# Col6a1 Collagen alpha-1(VI) chain, Rattus norvegicus

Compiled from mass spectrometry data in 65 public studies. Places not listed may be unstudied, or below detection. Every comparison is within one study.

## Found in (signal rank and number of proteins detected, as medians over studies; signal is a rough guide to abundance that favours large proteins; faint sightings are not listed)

biotube graft; #5 of 1600 (1 study)
colon; #31 of 1800 (1 study)
ovary; #42 of 2400 (1 study)
prostate; #59 of 3900 (1 study)
skeletal muscle; #120 of 3400 (1 study)
submandibular gland; #140 of 4700 (1 study)
glomerulus; #170 of 6200 (1 study)
skin; #64 of 780 (1 study)
cochlea; #110 of 2000 (1 study)
cardiomyocyte-neuron co-culture; #160 of 2500 (1 study)
heart; #180 of 3200 (10 studies, middle half 150 to 350)
periodontal ligament; #53 of 190 (1 study)
testis; #260 of 4400 (2 studies, 250 to 260)
lung; #380 of 7600 (2 studies, 61 to 700)
trigeminal ganglion; #320 of 4800 (1 study)
tibialis anterior muscle; #120 of 640 (1 study)
plantaris muscle; #170 of 1100 (1 study)
bone marrow mesenchymal stromal cells; #470 of 7300 (1 study)
right atrium; #430 of 5700 (1 study)
left atrium; #440 of 5600 (1 study)
kidney; #480 of 6200 (4 studies, 370 to 1100)
heart left ventricle; #350 of 3300 (5 studies, 180 to 560)
kidney tubules; #560 of 5900 (1 study)
neurointermediate lobe of pituitary; #840 of 7400 (2 studies, 820 to 850)
atrial cardiomyocytes; #830 of 4400 (1 study)
right ventricle; #970 of 5300 (1 study)
left ventricle; #1100 of 5400 (1 study)
cerebrospinal fluid; #480 of 990 (1 study)
Sertoli cells; #1200 of 4400 (1 study)
liver; #1100 of 3600 (8 studies, middle half 940 to 1300)
cardiac fibroblasts; #1100 of 2800 (1 study)
cardiomyocytes; #1900 of 4000 (3 studies, 960 to 2300)
astrocytes; #2100 of 3700 (1 study)
cerebellum molecular layer; #2500 of 5100 (1 study)
medial amygdala; #2300 of 4500 (1 study)
heart primordium; #3000 of 7200 (1 study)
cerebellar white matter; #2500 of 4900 (1 study)
thymus; #2400 of 3800 (1 study)
cerebral cortex; #2600 of 3900 (1 study)
hippocampus; #3400 of 6800 (4 studies, 1600 to 4500)
primitive heart tube; #4300 of 7100 (1 study)

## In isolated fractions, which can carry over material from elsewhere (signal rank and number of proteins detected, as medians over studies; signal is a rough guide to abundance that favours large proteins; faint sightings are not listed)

spleen, extracellular matrix extract; #26 of 480 (1 study)
neonatal ventricular myocytes, culture medium; #32 of 620 (1 study)
cardiomyocytes, membranes and myofilaments; #270 of 1500 (1 study)
right ventricle, mitochondria; #430 of 2500 (1 study)
L6 myoblasts, membranes; #1100 of 6200 (1 study)

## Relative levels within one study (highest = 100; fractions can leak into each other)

right atrium 100, left atrium 86, right ventricle 36, left ventricle 30
lung 100, skeletal muscle 85, testis 26, kidney 20

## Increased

MCAO with 7 days reperfusion vs sham [right cerebral cortex of adult rats]: 2-fold (n=4)
MCAO with 14 days reperfusion vs sham [right cerebral cortex of adult rats]: 2.2-fold (n=4)
myocardial infarction vs sham operation, 15 days after operation [heart tissue of rats]: 1.7-fold (n=3)
15 days vs day of myocardial infarction, untreated [heart tissue of rats]: 2.1-fold (n=3)
Tbx18 transduction vs GFP transduction [neonatal rat ventricular myocytes in culture]: 2.1-fold (n=5)

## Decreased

angiotumoroid (tumor cells plus microvascular fragments) vs microvascular fragment spheroid [angiotumoroids of primary rat breast tumor cells co-cultured with adipose-derived microvascular fragments in low-attachment culture vs spheroids of rat adipose-derived microvascular fragments grown in low-attachment culture]: 2-fold (n=4)
4 h after 13.5 min ischemia-reperfusion vs early time point, without preconditioning [left ventricular myocardium of adult male Sprague-Dawley rats]: 1.4-fold (n=8)
7-day myotubes vs undifferentiated myoblasts [membrane-enriched fraction of rat L6 myoblast cell line differentiated into myotubes]: 1.6-fold (n=3)
3 h after oleic acid vs before treatment [lung tissue of rats]: 1.6-fold (n=3)

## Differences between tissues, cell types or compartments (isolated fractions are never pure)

kidney vs liver [Rattus norvegicus]: 2.7-fold higher (n=3)
tubules vs glomeruli, after ex vivo perifusion [Rattus norvegicus]: 2.9-fold lower (n=3)
left atrium vs left ventricle [heart tissue of rats]: 2.9-fold higher (n=3)
lung vs kidney [Rattus norvegicus]: 4.6-fold higher (n=4)
right atrium vs right ventricle [heart tissue of rats]: 2.8-fold higher (n=3)
leg muscle vs kidney [Rattus norvegicus]: 4.7-fold higher (n=4)
testis vs liver [Rattus norvegicus]: 4.3-fold higher (n=3)